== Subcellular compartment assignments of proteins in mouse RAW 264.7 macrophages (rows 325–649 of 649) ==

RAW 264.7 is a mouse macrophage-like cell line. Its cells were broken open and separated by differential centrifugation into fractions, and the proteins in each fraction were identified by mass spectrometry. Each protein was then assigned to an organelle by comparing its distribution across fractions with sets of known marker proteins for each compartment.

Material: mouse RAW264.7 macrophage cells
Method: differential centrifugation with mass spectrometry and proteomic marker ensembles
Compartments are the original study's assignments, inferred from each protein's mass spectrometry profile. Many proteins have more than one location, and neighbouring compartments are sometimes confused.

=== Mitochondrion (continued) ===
Echs1 Enoyl-CoA hydratase, mitochondrial
Eci1 Enoyl-CoA delta isomerase 1, mitochondrial
Etfa Electron transfer flavoprotein subunit alpha, mitochondrial
Etfb Electron transfer flavoprotein subunit beta
Etfdh Electron transfer flavoprotein-ubiquinone oxidoreductase, mitochondrial
Faf2 FAS-associated factor 2  UniProt gives cytoplasm and lipid droplet
Fh Fumarate hydratase, mitochondrial
Fkbp8 Peptidyl-prolyl cis-trans isomerase FKBP8
Gatd3 Glutamine amidotransferase-like class 1 domain-containing protein 3, mitochondrial
Gatm Glycine amidinotransferase, mitochondrial
Gcat 2-amino-3-ketobutyrate coenzyme A ligase, mitochondrial
Gfm1 Elongation factor G, mitochondrial
Gk Glycerol kinase
Glud1 Glutamate dehydrogenase 1, mitochondrial
Got2 Aspartate aminotransferase, mitochondrial
Hadh Hydroxyacyl-coenzyme A dehydrogenase, mitochondrial
Hadha Trifunctional enzyme subunit alpha, mitochondrial
Hadhb Trifunctional enzyme subunit beta, mitochondrial
Hibch 3-hydroxyisobutyryl-CoA hydrolase, mitochondrial
Hk2 Hexokinase-2
Hspa9 Stress-70 protein, mitochondrial
Hspd1 60 kDa heat shock protein, mitochondrial
Hspe1 10 kDa heat shock protein, mitochondrial
Htra2 Serine protease HTRA2, mitochondrial
Idh2 Isocitrate dehydrogenase [NADP], mitochondrial
Idh3a Isocitrate dehydrogenase [NAD] subunit alpha, mitochondrial
Idh3b Isocitrate dehydrogenase [NAD] subunit, mitochondrial
Idh3g Isocitrate dehydrogenase [NAD] subunit gamma 1, mitochondrial
Immt MICOS complex subunit Mic60
Lap3 Cytosol aminopeptidase  UniProt gives cytoplasm
Lnpep Leucyl-cystinyl aminopeptidase  UniProt gives cell membrane and endomembrane system
Lonp1 Lon protease homolog, mitochondrial
Lrpprc Leucine-rich PPR motif-containing protein, mitochondrial
Mdh2 Malate dehydrogenase, mitochondrial
Me2 NAD-dependent malic enzyme, mitochondrial
Mrpl18 Large ribosomal subunit protein uL18m
Mrpl2 Large ribosomal subunit protein uL2m
Mrpl23 Large ribosomal subunit protein uL23m
Mrpl39 Large ribosomal subunit protein mL39
Mrpl4 Large ribosomal subunit protein uL4m
Mrps23 Small ribosomal subunit protein mS23
Mrps26 Small ribosomal subunit protein mS26
Mrps27 Small ribosomal subunit protein mS27
Mrps31 Small ribosomal subunit protein mS31
Mrps7 Small ribosomal subunit protein uS7m
Mtch2 Mitochondrial carrier homolog 2
Mtco2 Cytochrome c oxidase subunit 2
Mthfd2 Bifunctional methylenetetrahydrofolate dehydrogenase/cyclohydrolase, mitochondrial
Mtnd4 NADH-ubiquinone oxidoreductase chain 4
Mtnd5 NADH-ubiquinone oxidoreductase chain 5
Naxd ATP-dependent (S)-NAD(P)H-hydrate dehydratase
Naxe NAD(P)H-hydrate epimerase
Ndufa10 NADH dehydrogenase [ubiquinone] 1 alpha subcomplex subunit 10, mitochondrial
Ndufa13 NADH dehydrogenase [ubiquinone] 1 alpha subcomplex subunit 13
Ndufa4 Cytochrome c oxidase subunit NDUFA4
Ndufa9 NADH dehydrogenase [ubiquinone] 1 alpha subcomplex subunit 9, mitochondrial
Ndufs1 NADH-ubiquinone oxidoreductase 75 kDa subunit, mitochondrial
Ndufs2 NADH dehydrogenase [ubiquinone] iron-sulfur protein 2, mitochondrial
Ndufs3 NADH dehydrogenase [ubiquinone] iron-sulfur protein 3, mitochondrial
Ndufv1 NADH dehydrogenase [ubiquinone] flavoprotein 1, mitochondrial
Ndufv2 NADH dehydrogenase [ubiquinone] flavoprotein 2, mitochondrial
Nfs1 Cysteine desulfurase
Nipsnap3b Protein NipSnap homolog 3B  UniProt gives cytoplasm and cytosol
Nit2 Omega-amidase NIT2  UniProt gives cytoplasm
Oat Ornithine aminotransferase, mitochondrial
Ogdh 2-oxoglutarate dehydrogenase complex component E1
Oxct1 Succinyl-CoA:3-ketoacid coenzyme A transferase 1, mitochondrial
Pcca Propionyl-CoA carboxylase alpha chain, mitochondrial
Pccb Propionyl-CoA carboxylase beta chain, mitochondrial
Pck2 Phosphoenolpyruvate carboxykinase [GTP], mitochondrial
Pdha1 Pyruvate dehydrogenase E1 component subunit alpha, somatic form, mitochondrial
Pdhb Pyruvate dehydrogenase E1 component subunit beta, mitochondrial
Pdhx Pyruvate dehydrogenase protein X component, mitochondrial
Pgam5 Serine/threonine-protein phosphatase PGAM5, mitochondrial
Phb1 Prohibitin 1
Phb2 Prohibitin-2
Phyh Phytanoyl-CoA dioxygenase, peroxisomal  UniProt gives peroxisome
Pmpca Mitochondrial-processing peptidase subunit alpha
Pmpcb Mitochondrial-processing peptidase subunit beta
Ppif Peptidyl-prolyl cis-trans isomerase F, mitochondrial
Prdx3 Thioredoxin-dependent peroxide reductase, mitochondrial
Prdx5 Peroxiredoxin-5, mitochondrial
Ptcd3 Small ribosomal subunit protein mS39
Pycr2 Pyrroline-5-carboxylate reductase 2
Rhot1 Mitochondrial Rho GTPase 1
Rhot2 Mitochondrial Rho GTPase 2
Sdha Succinate dehydrogenase [ubiquinone] flavoprotein subunit, mitochondrial
Sdhb Succinate dehydrogenase [ubiquinone] iron-sulfur subunit, mitochondrial
Sfxn1 Sideroflexin-1
Shmt2 Serine hydroxymethyltransferase, mitochondrial
Slc25a12 Electrogenic aspartate/glutamate antiporter SLC25A12, mitochondrial
Slc25a13 Electrogenic aspartate/glutamate antiporter SLC25A13, mitochondrial
Slc25a24 Mitochondrial adenyl nucleotide antiporter SLC25A24
Slc25a3 Solute carrier family 25 member 3
Slc25a4 ADP/ATP translocase 1
Slc25a5 ADP/ATP translocase 2
Sod2 Superoxide dismutase [Mn], mitochondrial
Sqor Sulfide:quinone oxidoreductase, mitochondrial
Stoml2 Stomatin-like protein 2, mitochondrial
Sucla2 Succinate--CoA ligase [ADP-forming] subunit beta, mitochondrial
Suclg1 Succinate--CoA ligase [ADP/GDP-forming] subunit alpha, mitochondrial
Suclg2 Succinate--CoA ligase [GDP-forming] subunit beta, mitochondrial
Tbrg4 FAST kinase domain-containing protein 4
Timm44 Mitochondrial import inner membrane translocase subunit TIM44
Timm50 Mitochondrial import inner membrane translocase subunit TIM50
Tomm22 Mitochondrial import receptor subunit TOM22 homolog
Tomm40 Mitochondrial import receptor subunit TOM40 homolog
Trap1 Heat shock protein 75 kDa, mitochondrial
Tsfm Elongation factor Ts, mitochondrial
Tufm Elongation factor Tu, mitochondrial
Uqcrc1 Cytochrome b-c1 complex subunit 1, mitochondrial
Uqcrc2 Cytochrome b-c1 complex subunit 2, mitochondrial
Uqcrfs1 Cytochrome b-c1 complex subunit Rieske, mitochondrial
Usp9x Ubiquitin carboxyl-terminal hydrolase 9X  UniProt gives cytoplasm and cytosol
Vdac1 Non-selective voltage-gated ion channel VDAC1
Vdac2 Non-selective voltage-gated ion channel VDAC2
Vdac3 Non-selective voltage-gated ion channel VDAC3

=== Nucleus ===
Acin1 Apoptotic chromatin condensation inducer in the nucleus
Actl6a Actin-like protein 6A
Alyref THO complex subunit 4
Atrx Transcriptional regulator ATRX
Bclaf1 Bcl-2-associated transcription factor 1
Bms1 BMS1 homolog, ribosome assembly protein (Yeast)
Bop1 Ribosome biogenesis protein BOP1
Cbx3 Chromobox homolog 3 (Drosophila HP1 gamma)
Ccar1 Cell division cycle and apoptosis regulator protein 1  UniProt gives cytoplasm and perinuclear region
Cdc5l Cell division cycle 5-like protein
Celf2 CUGBP Elav-like family member 2
Chd4 Chromodomain-helicase-DNA-binding protein 4
Cherp Calcium homeostasis endoplasmic reticulum protein  UniProt gives cytoplasm and perinuclear region
Chtop Chromatin target of PRMT1 protein
Cmas N-acylneuraminate cytidylyltransferase
Cpsf1 Cleavage and polyadenylation specificity factor subunit 1
Cul4a Cullin-4A
Cyp51a1 Lanosterol 14-alpha demethylase  UniProt gives endoplasmic reticulum and microsome membrane
Ddx17 Probable ATP-dependent RNA helicase DDX17
Ddx24 ATP-dependent RNA helicase DDX24
Ddx27 Probable ATP-dependent RNA helicase DDX27
Ddx39a ATP-dependent RNA helicase DDX39A
Ddx39b Spliceosome RNA helicase Ddx39b
Ddx47 Probable ATP-dependent RNA helicase DDX47
Dhx15 ATP-dependent RNA helicase DHX15
Dhx9 ATP-dependent RNA helicase A
Dkc1 H/ACA ribonucleoprotein complex subunit DKC1
Eftud2 116 kDa U5 small nuclear ribonucleoprotein component
Eif4a3 Eukaryotic initiation factor 4A-III
Eif6 Eukaryotic translation initiation factor 6
Elavl1 ELAV-like protein 1
Emd Emerin
Exosc10 Exosome complex component 10
Exosc2 Exosome complex component RRP4
Exosc3 Exosome complex component RRP40
Fbl rRNA 2'-O-methyltransferase fibrillarin
Fbll1 RNA 2'-O-methyltransferase FBLL1
Frg1 Protein FRG1
Ftsj3 pre-rRNA 2'-O-ribose RNA methyltransferase FTSJ3
Gatad2b Transcriptional repressor p66-beta
Glyr1 Cytokine-like nuclear factor N-PAC
Gnl3 Guanine nucleotide-binding protein-like 3
Gnl3l Guanine nucleotide-binding protein-like 3-like protein
Grwd1 Glutamate-rich WD repeat-containing protein 1
Gtf2i General transcription factor II-I
Gtpbp4 GTP-binding protein 4
H1-1 Histone H1.1
H1-2 Histone H1.2
H2ac20 Histone H2A type 2-C
H2az1 Histone H2A.Z
H2bc9 Histone H2B type 1-H
H3c2 Histone H3.2
H4c1 Histone H4
Hcfc1 Host cell factor 1
Hnrnpa0 Heterogeneous nuclear ribonucleoprotein A0
Hnrnpa3 Heterogeneous nuclear ribonucleoprotein A3
Hnrnpab Heterogeneous nuclear ribonucleoprotein A/B
Hnrnpd Heterogeneous nuclear ribonucleoprotein D0
Hnrnph2 Heterogeneous nuclear ribonucleoprotein H2
Hnrnpl Heterogeneous nuclear ribonucleoprotein L
Hnrnpm Heterogeneous nuclear ribonucleoprotein M
Hnrnpr Heterogeneous nuclear ribonucleoprotein Q
Hnrnpu Heterogeneous nuclear ribonucleoprotein U
Hnrnpul1 Heterogeneous nuclear ribonucleoprotein U-like protein 1
Hp1bp3 Heterochromatin protein 1-binding protein 3
Hpf1 Histone PARylation factor 1
Ilf2 Interleukin enhancer-binding factor 2
Ilf3 Interleukin enhancer-binding factor 3
Imp3 U3 small nucleolar ribonucleoprotein protein IMP3
Khdrbs1 KH domain-containing, RNA-binding, signal transduction-associated protein 1
Lbr Delta(14)-sterol reductase LBR
Lmna Prelamin-A/C
Lmnb1 Lamin-B1
Lmnb2 Lamin-B2
Lsm8 U6 snRNA-associated Sm-like protein LSm8
Lyar Cell growth-regulating nucleolar protein
Macroh2a1 Core histone macro-H2A.1
Mak16 Protein MAK16 homolog
Matr3 Matrin-3
Mcm3 DNA replication licensing factor MCM3
Mepce 7SK snRNA methylphosphate capping enzyme
Mre11 Double-strand break repair protein MRE11
Mrto4 mRNA turnover protein 4 homolog
Mta2 Metastasis-associated protein MTA2
Mtdh Protein LYRIC
Mybbp1a Myb-binding protein 1A
Naa40 N-alpha-acetyltransferase 40
Nat10 RNA cytidine acetyltransferase
Ncapd2 Condensin complex subunit 1
Nifk MKI67 FHA domain-interacting nucleolar phosphoprotein
Noc4l Nucleolar complex protein 4 homolog
Nono Non-POU domain-containing octamer-binding protein
Nop14 Nucleolar protein 14
Nop2 NOP2 nucleolar protein
Nop56 Nucleolar protein 56
Nop58 Nucleolar protein 58
Nop9 Nucleolar protein 9
Nos2 Nitric oxide synthase, inducible  UniProt gives cytoplasm and cytosol
Nsa2 Ribosome biogenesis protein NSA2 homolog
Nup155 Nuclear pore complex protein Nup155
Nup210 Nuclear pore membrane glycoprotein 210
Nup35 Nucleoporin NUP35
Nup43 Nucleoporin Nup43
Nup93 Nuclear pore complex protein Nup93
Nxf1 Nuclear RNA export factor 1
Pak1ip1 p21-activated protein kinase-interacting protein 1
Parp1 Poly (ADP-ribose) polymerase family, member 1
Pcyox1 Prenylcysteine oxidase 1  UniProt gives lysosome
Pdcd11 Protein RRP5 homolog
Pes1 Pescadillo homolog
Phf5a PHD finger-like domain-containing protein 5A
Polr2a DNA-directed RNA polymerase II subunit RPB1
Ppan Suppressor of SWI4 1 homolog
Ppp1ca Serine/threonine-protein phosphatase PP1-alpha catalytic subunit
Prpf19 Pre-mRNA-processing factor 19
Prpf3 U4/U6 small nuclear ribonucleoprotein Prp3
Prpf31 U4/U6 small nuclear ribonucleoprotein Prp31
Prpf4 U4/U6 small nuclear ribonucleoprotein Prp4
Prpf40a Pre-mRNA-processing factor 40 homolog A
Prpf6 Pre-mRNA-processing factor 6
Prpf8 Pre-mRNA-processing-splicing factor 8
Pspc1 Paraspeckle component 1
Ptbp3 Polypyrimidine tract-binding protein 3
Ptgs2 Prostaglandin G/H synthase 2
Puf60 Poly(U)-binding-splicing factor PUF60
Pwp2 Periodic tryptophan protein 2 homolog
Rad21 Double-strand-break repair protein rad21 homolog
Rae1 mRNA export factor
Raly RNA-binding protein Raly
Ranbp2 E3 SUMO-protein ligase RanBP2
Rangap1 Ran GTPase-activating protein 1
Rap1gap2 Rap1 GTPase-activating protein 2  UniProt gives cytoplasm
Rbm14 RNA-binding protein 14
Rbm17 Splicing factor 45
Rbm26 RNA-binding protein 26
Rbm28 RNA-binding protein 28
Rbm39 RNA-binding protein 39
Rbpj Recombining binding protein suppressor of hairless
Rcc1 Regulator of chromosome condensation
Rcc2 Protein RCC2
Rcl1 RNA 3'-terminal phosphate cyclase-like protein
Rpf1 Ribosome production factor 1
Rpf2 Ribosome production factor 2 homolog
Rps28 Small ribosomal subunit protein eS28
Rrp12 RRP12-like protein
Rrp7a Ribosomal RNA-processing protein 7 homolog A
Rrs1 Ribosome biogenesis regulatory protein homolog
Rsl1d1 Ribosomal L1 domain-containing protein 1
Ruvbl1 RuvB-like 1
Ruvbl2 RuvB-like 2
Sf3a1 Splicing factor 3A subunit 1
Sf3a3 Splicing factor 3A subunit 3
Sf3b1 Splicing factor 3B subunit 1 domain-containing protein
Sf3b2 Splicing factor 3B subunit 2
Sf3b3 Splicing factor 3B subunit 3
Sf3b4 Splicing factor 3B subunit 4
Sfpq Splicing factor, proline- and glutamine-rich
Slfn5 Schlafen family member 5
Sltm SAFB-like transcription modulator
Slx9 Ribosome biogenesis protein SLX9 homolog
Smarca5 SWI/SNF-related matrix-associated actin-dependent regulator of chromatin subfamily A member 5
Smarcb1 SWI/SNF-related matrix-associated actin-dependent regulator of chromatin subfamily B member 1
Smc1a Structural maintenance of chromosomes protein 1A
Smc3 Structural maintenance of chromosomes protein 3
Smc4 Structural maintenance of chromosomes protein 4
Smchd1 Structural maintenance of chromosomes flexible hinge domain-containing protein 1
Snrnp200 U5 small nuclear ribonucleoprotein 200 kDa helicase
Snrnp40 U5 small nuclear ribonucleoprotein 40 kDa protein
Snrpa1 U2 small nuclear ribonucleoprotein A'
Snrpb Small nuclear ribonucleoprotein-associated protein B
Snrpd3 Small nuclear ribonucleoprotein Sm D3
Snrpe Small nuclear ribonucleoprotein E
Snw1 SNW domain-containing protein 1
Srrm1 Serine/arginine repetitive matrix protein 1
Srrm2 Serine/arginine repetitive matrix protein 2
Srsf1 Serine/arginine-rich splicing factor 1
Srsf10 Serine/arginine-rich splicing factor 10
Srsf9 Serine/arginine-rich splicing factor 9
Sumo2 Small ubiquitin-related modifier 2
Sun2 SUN domain-containing protein 2
Supt16h FACT complex subunit SPT16
Surf6 Surfeit locus protein 6
Syne3 Nesprin-3
Tardbp TAR DNA-binding protein 43
Tbl3 Transducin beta-like protein 3
Tcerg1 Transcription elongation regulator 1
Tcof1 Treacle protein
Top1 DNA topoisomerase 1
Top2a DNA topoisomerase 2-alpha
Top2b DNA topoisomerase 2-beta
Tor1aip1 Torsin-1A-interacting protein 1
Tp53bp1 TP53-binding protein 1
Tra2b Transformer-2 protein homolog beta
Trim28 Transcription intermediary factor 1-beta
U2af2 Splicing factor U2AF 65 kDa subunit
Usp39 Ubiquitin carboxyl-terminal hydrolase 39
Utp15 U3 small nucleolar RNA-associated protein 15 homolog
Utp18 U3 small nucleolar RNA-associated protein 18 homolog
Utp3 Something about silencing protein 10
Vps26a Vacuolar protein sorting-associated protein 26A  UniProt gives cytoplasm and endosome membrane
Vrk1 Serine/threonine-protein kinase VRK1
Vrk2 Serine/threonine-protein kinase VRK2
Wdr36 WD repeat domain 36
Wdr5 WD repeat-containing protein 5
Wdr75 WD repeat-containing protein 75
Xrn2 5'-3' exoribonuclease 2
Zc3h11a Zinc finger CCCH domain-containing protein 11A
Znf638 Zinc finger protein 638